**Glutathione hydrolase proenzyme (ggt) in Escherichia coli**

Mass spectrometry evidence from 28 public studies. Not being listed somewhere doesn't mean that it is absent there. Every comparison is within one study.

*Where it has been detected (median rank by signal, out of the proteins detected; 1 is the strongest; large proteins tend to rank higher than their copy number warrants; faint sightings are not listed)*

biofilm | rank 260 of 2100 (2 studies, 240 to 280)
adhered cells | rank 490 of 950 (1 study)
cultured cells | rank 810 of 1900 (24 studies, middle half 450 to 1100)
cultured cells (Escherichia coli with Escherichia phage hildybeyeler) | rank 1400 of 2400 (1 study)

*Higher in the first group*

aerobic vs anaerobic growth, wild type — uropathogenic Escherichia coli CFT073 cells grown in MOPS glucose minimal medium — 2.5x (n=3)
aerobic vs anaerobic growth, wild type — Escherichia coli K-12 MG1655 cells grown in MOPS glucose minimal medium — 1.9x (n=3)
K4M* strain vs K4e parental strain, during mevalonate production — engineered formatotrophic Escherichia coli K4 strains carrying the mevalonate pathway plasmid — 3.2x (n=4)
evolved K4Me1 vs K4e parental strain, during mevalonate production — engineered formatotrophic Escherichia coli K4 strains carrying the mevalonate pathway plasmid — 3.8x (n=4)

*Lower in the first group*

pta mutant vs wild type — Escherichia coli cells — 1.5x (n=3)
editing-deficient IleRS vs wild-type IleRS, both with clpB deletion and valine added — Escherichia coli K-12 cells — 2.6x (n=4)
editing-deficient IleRS vs wild-type IleRS, both with clpB deletion and norvaline added — Escherichia coli K-12 cells — 1.8x (n=4)
valine added vs no addition, editing-deficient IleRS with clpB deletion — Escherichia coli K-12 cells — 2.3x (n=4)
norvaline added vs no addition, editing-deficient IleRS with clpB deletion — Escherichia coli K-12 cells — 2.4x (n=4); this study has 2 more such comparisons
90 min outgrowth vs stationary phase (0 min) — Escherichia coli K-12 cells growing in LB — 2.3x (n=2)
hfq deletion vs wild type — Escherichia coli K-12 MG1655 cells grown in Gutnick minimal medium and nitrogen-starved for 24 h — 4.7x (n=3)
lon E240K suppressor vs rnpA49 parent, both at 30 C — Escherichia coli K-12 MG1655 cultures — 1.7x (n=2)
lon E240K suppressor vs rnpA49 parent, both at 40 C — Escherichia coli K-12 MG1655 cultures — 1.8x (n=2)
5x rnpA49 amplification vs rnpA49 parent, both at 40 C — Escherichia coli K-12 MG1655 cultures — 1.3x (n=2)
glucose plus casamino acids vs glucose only, wild type — Escherichia coli BW25113 cells grown in M9 minimal medium — 1.5x (n=3)
glucose plus casamino acids vs glucose only, strain LY177 — Escherichia coli cells grown in M9 minimal medium — 1.6x (n=3)

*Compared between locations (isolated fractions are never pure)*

outer membrane vesicles vs parent whole bacteria — Escherichia coli cultured cells — 24x lower (n=3)